**Schizosaccharomyces pombe Vacuolar protein sorting-associated protein 45 (vps45) [Q09805]**

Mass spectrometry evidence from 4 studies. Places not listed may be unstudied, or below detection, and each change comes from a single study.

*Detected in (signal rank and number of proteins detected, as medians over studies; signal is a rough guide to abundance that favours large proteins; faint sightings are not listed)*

- cultured cells — #1200 of 2400 (3 studies, 1200 to 1500)

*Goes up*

- phosphate-free medium for 4 h vs before starvation [Schizosaccharomyces pombe whole-cell lysates]: 1.3x
- phosphate-free medium for 8 h vs before starvation [Schizosaccharomyces pombe whole-cell lysates]: 1.6x
- phosphate-free medium for 12 h vs before starvation [Schizosaccharomyces pombe whole-cell lysates]: 1.7x
- phosphate-free medium for 24 h vs before starvation [Schizosaccharomyces pombe whole-cell lysates]: 2x